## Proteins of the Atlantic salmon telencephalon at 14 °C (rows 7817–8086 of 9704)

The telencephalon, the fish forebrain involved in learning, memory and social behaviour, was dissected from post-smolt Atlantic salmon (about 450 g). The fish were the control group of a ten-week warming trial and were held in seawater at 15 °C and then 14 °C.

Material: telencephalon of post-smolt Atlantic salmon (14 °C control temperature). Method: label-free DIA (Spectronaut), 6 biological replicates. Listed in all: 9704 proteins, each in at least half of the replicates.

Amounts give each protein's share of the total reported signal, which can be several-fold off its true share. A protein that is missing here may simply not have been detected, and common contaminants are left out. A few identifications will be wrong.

kcnab2 (Voltage-gated potassium channel subunit beta-1): 6 ppm, found in 4 of 6; LOC106608345 (L-threonine 3-dehydrogenase, mitochondrial-like): 6 ppm, found in 5 of 6; LOC106611554 (Follistatin-related protein 5-like isoform X1): 6 ppm; LOC106576794 (TATA-binding protein-associated factor 172-like): 6 ppm; LOC106590164 (Arf-GAP with SH3 domain, ANK repeat and PH domain-containing protein 1-like isoform X1): 6 ppm; cspg4 (Chondroitin sulfate proteoglycan 4): 6 ppm; wdfy3 (WD repeat and FYVE domain-containing protein 3): 6 ppm; st8sia4 (CMP-N-acetylneuraminate-poly-alpha-2, 8-sialyltransferase): 6 ppm; LOC106561939 (CUGBP Elav-like family member 1 isoform X1): 6 ppm; LOC106579996 (peptidylprolyl isomerase): 6 ppm; LOC106604989 (AT-rich interactive domain-containing protein 1A-like): 6 ppm, found in 4 of 6; LOC106596225 (Coiled-coil domain-containing protein 43): 6 ppm; TAF12 (Transcription initiation factor TFIID subunit 12): 6 ppm; LOC106593169 (Neuroblastoma-amplified sequence-like): 6 ppm; LOC106608487 (Butyrophilin subfamily 1 member A1-like): 6 ppm, found in 5 of 6; LOC106566878 (Cyclin-dependent kinase 11B-like isoform X1): 6 ppm; pi4k2b (Phosphatidylinositol 4-kinase type 2): 6 ppm, found in 5 of 6; LOC106572752 (Copine-9-like isoform X1): 6 ppm, found in 4 of 6; LOC106571192 (Nuclear receptor-binding protein-like): 6 ppm; LOC100194717 (Eukaryotic peptide chain release factor subunit 1): 6 ppm; LOC106590428 (Actin-related protein 3B-like): 6 ppm; LOC106585764 (Hyaluronan and proteoglycan link protein 1-like isoform X1): 6 ppm; LOC106599520 (Long-chain-fatty-acid--CoA ligase 3-like): 6 ppm; WDR57 (U5 small nuclear ribonucleoprotein 40 kDa protein-like): 6 ppm; tmem223 (Transmembrane protein 223): 6 ppm; LOC106590513 (Voltage-dependent P/Q-type calcium channel subunit alpha-1A-like): 6 ppm; LOC100196653 (Testis enhanced gene transcript (BAX inhibitor 1) isoform X1): 6 ppm; LOC106579843 (NFU1 iron-sulfur cluster scaffold homolog, mitochondrial): 6 ppm; LOC106608472 (Testican-2-like isoform X1): 6 ppm; LOC106596114 (Coiled-coil domain-containing protein 127 isoform X1): 6 ppm.
LOC106565448 (Cyclin-dependent kinase 4-like): 6 ppm; LOC106564812 (Signal-induced proliferation-associated 1-like protein 2 isoform X1): 6 ppm; LOC106582583 (Thioredoxin domain-containing protein 3 homolog): 6 ppm; LOC106568245 (Armadillo repeat protein deleted in velo-cardio-facial syndrome-like): 5.9 ppm, found in 5 of 6; LOC106600823 (Protein CASC3): 5.9 ppm; LOC106561755 (CTD small phosphatase-like protein 2-A): 5.9 ppm; LOC106603721 (Adapter molecule crk-like): 5.9 ppm; nup160 (Nuclear pore complex protein Nup160): 5.9 ppm; LOC106573043 (L-lactate dehydrogenase): 5.9 ppm; LOC106582955 (Voltage-gated potassium channel subunit beta-1): 5.9 ppm; DJB12 (DnaJ homolog subfamily B member 12): 5.9 ppm; LOC106578459 (Catenin delta-2-like): 5.9 ppm; LOC106562158 (Soluble lamin-associated protein of 75 kDa-like isoform X1): 5.9 ppm; LOC106594412 (F-box only protein 7-like): 5.9 ppm; cssa25h2orf49 (Ashwin): 5.9 ppm; nek9 (Serine/threonine-protein kinase Nek9): 5.9 ppm; rnf41 (E3 ubiquitin-protein ligase NRDP1): 5.9 ppm; LOC106561692 (Filamin-C-like isoform X1): 5.9 ppm; LOC106576448 (T-complex protein 11-like protein 2 isoform X1): 5.9 ppm; fis1 (Mitochondrial fission 1 protein): 5.9 ppm; LOC106573925 (Beta-chimaerin-like): 5.9 ppm; LOC106561189 (FERM domain-containing protein 4A-like isoform X1): 5.9 ppm; LOC106601263 (SWI/SNF-related matrix-associated actin-dependent regulator of chromatin subfamily E member 1-like isoform X1): 5.9 ppm; LOC106609767 (KRR1 small subunit processome component): 5.9 ppm; LOC106581158 (Leucine-rich repeat and fibronectin type III domain-containing protein 1-like): 5.9 ppm; LOC106604062 (Inhibitor of apoptosis protein-like isoform X1): 5.9 ppm; LOC106613910 (Probable voltage-dependent R-type calcium channel subunit alpha-1E isoform X1): 5.9 ppm; LOC106590136 (Collectin-12): 5.9 ppm, found in 4 of 6; LOC106588587 (ADNP homeobox protein 2-like): 5.9 ppm; LOC106567664 (Rab5 GDP/GTP exchange factor-like): 5.9 ppm.
trrap (Transformation/transcription domain-associated protein isoform X1): 5.9 ppm; NOG1 (Nucleolar GTP-binding protein 1): 5.9 ppm; LOC106565665 (Transporter): 5.9 ppm, found in 5 of 6; LOC106602566 (Pleiotropic regulator 1-like): 5.9 ppm; LOC106591182 (HEAT repeat-containing protein 5B-like isoform X1): 5.9 ppm; ftsj3 (pre-rRNA processing protein FTSJ3): 5.9 ppm; CDKAL (tRNA-t(6)A37 methylthiotransferase): 5.9 ppm; LOC106610887 (MARCKS-related protein-like): 5.9 ppm; LOC106569376 (Peroxisomal biogenesis factor 19): 5.9 ppm; LOC106612855 (Exportin-5-like): 5.9 ppm; LOC106576370 (Inhibitor of nuclear factor kappa-B kinase-interacting protein-like isoform X1): 5.9 ppm, found in 4 of 6; LOC106612240 (Vesicular integral-membrane protein VIP36-like isoform X1): 5.9 ppm; LOC106585805 (Drebrin-like protein B): 5.9 ppm, found in 5 of 6; LOC106574783 (Leucine-rich repeat flightless-interacting protein 2-like isoform X1): 5.9 ppm; LOC106566898 (E3 ubiquitin-protein ligase): 5.9 ppm; LOC106574897 (Phosphorylase b kinase regulatory subunit): 5.8 ppm; LOC106595666 (Huntingtin-like): 5.8 ppm; msh6 (DNA mismatch repair protein): 5.8 ppm; lig3 (DNA ligase): 5.8 ppm; atp5sl (ATP synthase subunit s-like protein isoform X1): 5.8 ppm; LOC106604299 (Long-chain-fatty-acid--CoA ligase 4-like): 5.8 ppm; LOC106567221 (Translation initiation factor IF-2-like): 5.8 ppm; LOC106579201 (Pentraxin family member): 5.8 ppm; LOC106568173 (Nipped-B protein): 5.8 ppm; FBW1B (F-box/WD repeat-containing protein 11): 5.8 ppm; vamp4 (Vesicle-associated membrane protein 4 isoform X1): 5.8 ppm; LOC106610712 (ADP-dependent glucokinase-like): 5.8 ppm; LOC106568426 (Long-chain fatty acid transport protein 4-like): 5.8 ppm; mrpl10 (39S ribosomal protein L10, mitochondrial): 5.8 ppm; LOC106606088 (Trichohyalin-like isoform X1): 5.8 ppm.
LOC106572712 (Neural cell adhesion molecule L1-like isoform X1): 5.8 ppm; LOC106567800 (Teneurin-1-like isoform X1): 5.8 ppm; arhgap17 (Rho GTPase-activating protein 17 isoform X1): 5.8 ppm; LOC106585808 (Metallo-beta-lactamase domain-containing protein 2-like): 5.8 ppm; LOC106571559 (non-specific serine/threonine protein kinase): 5.8 ppm; slc25a13 (Calcium-binding mitochondrial carrier protein Aralar2 isoform X1): 5.8 ppm; LOC106604850 (Proteoglycan 4-like isoform X1): 5.8 ppm; ATP23 (Mitochondrial inner membrane protease ATP23): 5.8 ppm; LOC106611227 (Proteasome activator complex subunit 4A-like): 5.8 ppm; LOC106582019 (Guanine nucleotide exchange factor DBS-like isoform X1): 5.8 ppm; LOC106608184 (3'(2'),5'-bisphosphate nucleotidase 1-like): 5.8 ppm; AGK (Acylglycerol kinase, mitochondrial): 5.8 ppm; LOC106605532 (Protein LYRIC-like isoform X1): 5.8 ppm; ralgapa1 (Ral GTPase-activating protein subunit alpha-1 isoform X1): 5.8 ppm; LOC106582281 (Sorting nexin-4-like isoform X1): 5.8 ppm, found in 3 of 6; LOC106568756 (Uncharacterized protein isoform X1): 5.8 ppm; igf1r (Tyrosine-protein kinase receptor): 5.8 ppm; ostf1 (Osteoclast-stimulating factor 1 isoform X1): 5.8 ppm; LOC106592011 (Receptor-type tyrosine-protein phosphatase O-like): 5.8 ppm; LOC106566979 (Copine-9-like isoform X1): 5.8 ppm; LOC106567678 (PRKR-interacting protein 1 homolog): 5.8 ppm; wdr81 (WD repeat-containing protein 81): 5.8 ppm; LOC106569887 (GTP-binding protein Rit1-like): 5.8 ppm; LOC106590978 (Sorting nexin-9-like): 5.8 ppm; LOC106608403 (High mobility group protein B2-like): 5.8 ppm; nploc4 (Nuclear protein localization protein 4 homolog): 5.8 ppm; LOC106600427 (Niemann-Pick C1 protein-like): 5.8 ppm; LOC106578592 (Cadherin-6-like): 5.8 ppm; LOC106600909 (Procollagen galactosyltransferase 1-like): 5.8 ppm, found in 5 of 6; LOC106576373 (Zinc finger protein 574-like): 5.8 ppm, found in 5 of 6.
washc3 (WASH complex subunit 3): 5.8 ppm; LOC106601852 (Striatin-3-like): 5.8 ppm; th1l (Negative elongation factor C/D isoform X2): 5.7 ppm; LOC106606311 (Charged multivesicular body protein 6-like isoform X1): 5.7 ppm; LOC106594456 (Complement C4-like): 5.7 ppm; nelfe (Negative elongation factor E): 5.7 ppm; LOC106608364 (Neuroblastoma-amplified sequence-like): 5.7 ppm; LOC106602731 (guanylate cyclase): 5.7 ppm; LOC106565123 (ubiquitinyl hydrolase 1): 5.7 ppm; pan2 (PAN2-PAN3 deadenylation complex catalytic subunit PAN2): 5.7 ppm; LOC106602767 (Protein PAT1 homolog 1-like): 5.7 ppm; LOC106583242 (phosphoinositide 5-phosphatase): 5.7 ppm; LOC106605038 (Ubiquinone biosynthesis O-methyltransferase, mitochondrial): 5.7 ppm; LOC106604685 (Protocadherin-10-like isoform X1): 5.7 ppm; LOC106568727 (3-keto-steroid reductase-like isoform X1): 5.7 ppm; LOC106610690 (Sorting nexin-14-like isoform X1): 5.7 ppm; dbr1 (Lariat debranching enzyme isoform X1): 5.7 ppm; LOC106612883 (Calpain-5-like isoform X1): 5.7 ppm; tsen2 (tRNA-splicing endonuclease subunit Sen2): 5.7 ppm, found in 5 of 6; LOC106568853 (Glypican-5-like isoform X1): 5.7 ppm, found in 4 of 6; LOC106579308 (Calcium-binding and coiled-coil domain-containing protein 2-like): 5.7 ppm; GPX7 (Glutathione peroxidase): 5.7 ppm, found in 4 of 6; thsd7a (Thrombospondin type-1 domain-containing protein 7A): 5.7 ppm; LOC106579593 (Apoptosis regulator Bcl-2-like): 5.7 ppm, found in 5 of 6; lgi2 (Leucine-rich repeat LGI family member 2): 5.7 ppm, found in 4 of 6; LOC106603809 (Protein transport protein Sec24A-like isoform X1): 5.7 ppm; LOC100380659 (E3 ubiquitin-protein ligase RNF213 isoform X1): 5.7 ppm, found in 5 of 6; LOC106603315 (Myotubularin-related protein 8-like isoform X1): 5.7 ppm; LOC106572237 (receptor protein-tyrosine kinase): 5.7 ppm; LOC106560681 (Transcription initiation factor TFIID subunit 6-like): 5.7 ppm, found in 5 of 6.
LOC106583938 (SAGA-associated factor 29 homolog isoform X1): 5.7 ppm; hivep2 (Transcription factor HIVEP2): 5.7 ppm; LOC106564442 (Protein phosphatase 1 regulatory subunit 29-like): 5.7 ppm; LOC106606469 (Arf-GAP with dual PH domain-containing protein 1-like): 5.7 ppm, found in 5 of 6; LOC106578893 (Transmembrane protein 94 isoform X1): 5.7 ppm; LOC100380709 (Pinin): 5.7 ppm; LOC106569745 (RING-type E3 ubiquitin transferase): 5.7 ppm; syt17 (Synaptotagmin-17): 5.7 ppm; LOC106589274 (Syntaxin-4-like): 5.7 ppm; DERP6 (Elongator complex protein 5): 5.6 ppm; LOC106612984 (Sacsin-like isoform X1): 5.6 ppm; LOC106603740 (Rho guanine nucleotide exchange factor 12-like isoform X1): 5.6 ppm; LOC106584221 (CTP synthase): 5.6 ppm; LOC106612877 (Remodeling and spacing factor 1-like isoform X1): 5.6 ppm; ctcf (Transcriptional repressor CTCF isoform X1): 5.6 ppm; BRD7 (Bromodomain-containing protein 7): 5.6 ppm; LOC100380746 (Eukaryotic translation initiation factor 4 gamma 1): 5.6 ppm; LOC106582250 (CCR4-NOT transcription complex subunit 11): 5.6 ppm; LOC106568825 (Disco-interacting protein 2 homolog C-like): 5.6 ppm; LOC106584899 (DNA-directed RNA polymerase III subunit RPC6): 5.6 ppm; LOC106563031 (Ceramide transfer protein): 5.6 ppm, found in 4 of 6; LOC106592186 (Protein unc-13 homolog C-like): 5.6 ppm; LOC106568736 (Formin-binding protein 1-like isoform X1): 5.6 ppm; LOC106604281 (Clathrin interactor 1-like): 5.6 ppm; LOC106586619 (F-box-like/WD repeat-containing protein TBL1X): 5.6 ppm; LOC106586687 (Amyloid-beta A4 protein): 5.6 ppm; LOC106610810 (Polyadenylate-binding protein): 5.6 ppm; LOC106581197 (Transcription elongation factor spt6): 5.6 ppm; srpx2 (Sushi repeat-containing protein SRPX2 isoform X1): 5.6 ppm, found in 5 of 6; f262 (6-phosphofructo-2-kinase/fructose-2, 6-biphosphatase 2 isoform X1): 5.6 ppm, found in 5 of 6.
LOC106567121 (Neurofilament heavy polypeptide-like isoform X1): 5.6 ppm; LOC106584502 (Protein phosphatase 1H-like): 5.6 ppm; IRK11 (ATP-sensitive inward rectifier potassium channel 11): 5.6 ppm; LOC106606025 (Maestro heat-like repeat-containing protein family member 1): 5.6 ppm; LOC106605061 (Plectin-like): 5.6 ppm; LOC106586760 (Lysosome-associated membrane glycoprotein 1-like): 5.6 ppm; LOC106579102 (G protein-activated inward rectifier potassium channel 1): 5.6 ppm, found in 4 of 6; LOC106575667 (Importin-5-like): 5.6 ppm; CC115 (Coiled-coil domain-containing protein 115): 5.6 ppm; LOC106563458 (Leucine-rich repeat transmembrane protein FLRT1-like): 5.6 ppm; RENR (Renin receptor): 5.6 ppm; LOC106607869 (Trichohyalin-like): 5.6 ppm, found in 5 of 6; LOC106571109 (Cholesterol 24-hydroxylase-like isoform X1): 5.6 ppm; LOC106611830 (Protocadherin gamma-C3-like): 5.6 ppm, found in 3 of 6; mrpl16 (39S ribosomal protein L16, mitochondrial): 5.6 ppm; LOC106579398 (Double C2-like domain-containing protein alpha isoform X1): 5.6 ppm; LOC106573178 (Protein arginine N-methyltransferase 8-B-like): 5.6 ppm; LOC106571069 (Regulator of G-protein signaling 6-like): 5.6 ppm, found in 4 of 6; LOC106607090 (RNA binding protein fox-1 homolog 2-like isoform X1): 5.6 ppm; atg16l1 (Autophagy-related protein 16-1 isoform X1): 5.6 ppm; LOC106609016 (Rho guanine nucleotide exchange factor 11-like isoform X1): 5.6 ppm; LOC106591178 (Serine/threonine-protein kinase WNK1-like): 5.6 ppm; LOC106577133 (Fibroblast growth factor-binding protein 2-like): 5.6 ppm, found in 5 of 6; LOC106572005 (RING-type E3 ubiquitin transferase): 5.5 ppm, found in 5 of 6; UD2A2 (UDP-glucuronosyltransferase): 5.5 ppm; LOC106573299 (Liprin-beta-1-like isoform X1): 5.5 ppm; dao (D-amino-acid oxidase isoform X1): 5.5 ppm; LOC100195767 (Protein kinase C-binding protein 1 isoform X1): 5.5 ppm; LOC106567583 (Cullin-5-like isoform X1): 5.5 ppm; LOC106603169 (Lys-63-specific deubiquitinase): 5.5 ppm.
LOC106570443 (Chloride channel CLIC-like protein 1): 5.5 ppm; LOC106608993 (Splicing factor 3B subunit 2-like isoform X1): 5.5 ppm; LOC106578509 (Glycogen debranching enzyme): 5.5 ppm; LOC106602556 (Protocadherin Fat 1-like isoform X1): 5.5 ppm; LOC106595658 (Kalirin-like): 5.5 ppm; LOC106567694 (Transducin beta-like protein 2): 5.5 ppm, found in 5 of 6; LOC106581393 (Glutamate receptor): 5.5 ppm; tamm41 (Phosphatidate cytidylyltransferase, mitochondrial): 5.5 ppm; LOC106612605 (Glutamate--cysteine ligase): 5.5 ppm; LOC106572275 (acylaminoacyl-peptidase): 5.5 ppm; LOC106602941 (Serine/threonine-protein kinase 26-like isoform X2): 5.5 ppm; LOC106570369 (Protein GPR107-like): 5.5 ppm; cnnm2 (Metal transporter): 5.5 ppm, found in 5 of 6; LOC106584165 (RRP15-like protein): 5.5 ppm, found in 5 of 6; LOC106565775 (Activity-dependent neuroprotector homeobox protein-like): 5.5 ppm; LOC106595255 (Noelin-2-like): 5.5 ppm, found in 4 of 6; LOC106581003 (Tripartite motif-containing protein 3-like isoform X1): 5.5 ppm; LOC100136563 (Protein AMBP): 5.5 ppm; hnmt (Histamine N-methyltransferase isoform X1): 5.5 ppm; pbx3 (Pre-B-cell leukemia transcription factor 3 isoform X1): 5.5 ppm; LOC106604583 (Leukocyte cell-derived chemotaxin-2-like isoform X1): 5.5 ppm; LOC106561255 (IQ motif and SEC7 domain-containing protein 3-like isoform X1): 5.5 ppm; LOC106608368 (Neuroblastoma-amplified sequence-like): 5.5 ppm; LOC106571498 (Disheveled-associated activator of morphogenesis 1-like isoform X1): 5.5 ppm; alg1 (Chitobiosyldiphosphodolichol beta-mannosyltransferase isoform X1): 5.5 ppm, found in 4 of 6; phax (Phosphorylated adapter RNA export protein): 5.5 ppm; LOC106564786 (Atlastin-2-like isoform X1): 5.5 ppm; LOC106587980 (Casein kinase II subunit alpha'-like): 5.5 ppm; LOC106560516 (Exocyst complex component): 5.5 ppm, found in 5 of 6; LOC106573036 (Tyrosine-protein phosphatase non-receptor type 9-like): 5.5 ppm.
LOC106603666 (Roundabout homolog 3-like isoform X1): 5.4 ppm; LOC106569824 (Receptor-type tyrosine-protein phosphatase F): 5.4 ppm; LOC106581185 (Dynactin subunit 3-like): 5.4 ppm; LOC106589300 (RNA helicase): 5.4 ppm; LOC106613576 (Polypyrimidine tract-binding protein 1): 5.4 ppm; LOC106569474 (DNA replication licensing factor MCM6): 5.4 ppm, found in 4 of 6; LOC106561768 (Tight junction protein ZO-1-like): 5.4 ppm; DNJC1 (DnaJ homolog subfamily C member 1): 5.4 ppm; LOC106608832 (Tetratricopeptide repeat protein 5-like isoform X1): 5.4 ppm; LOC106598838 (Vesicle-trafficking protein SEC22b-B-like): 5.4 ppm; LOC106583419 (procollagen-proline 3-dioxygenase): 5.4 ppm; LOC106575380 (D-2-hydroxyglutarate dehydrogenase, mitochondrial-like isoform X1): 5.4 ppm; LOC106599552 (CCR4-NOT transcription complex subunit 2-like): 5.4 ppm; clpb (Caseinolytic peptidase B protein homolog): 5.4 ppm; LOC106603968 (La-related protein 1-like isoform X1): 5.4 ppm; LOC106582707 (Metabotropic glutamate receptor 4-like isoform X1): 5.4 ppm; kcnj3 (G protein-activated inward rectifier potassium channel 1): 5.4 ppm; adgrl2 (Adhesion G protein-coupled receptor L2 isoform X1): 5.4 ppm; PLBL1 (Phospholipase B-like): 5.4 ppm, found in 4 of 6; LOC106567669 (Protein-serine/threonine kinase): 5.4 ppm; cc032 (CC032 protein isoform X1): 5.4 ppm, found in 5 of 6; LOC106561962 (Synaptotagmin-13-like): 5.4 ppm; LOC106570444 (Protein zer-1 homolog): 5.4 ppm; LOC106583263 (Threonylcarbamoyl-AMP synthase): 5.4 ppm; LOC106585527 (RIMS-binding protein 2-like): 5.4 ppm; LOC106613677 (Zinc finger RNA-binding protein-like isoform X1): 5.4 ppm; LOC106571262 (5'-3' exoribonuclease): 5.4 ppm; LOC106582209 (High-affinity choline transporter 1-like isoform X1): 5.4 ppm; INT4 (Integrator complex subunit 4): 5.4 ppm; LOC106568203 (protein-serine/threonine phosphatase): 5.4 ppm, found in 5 of 6.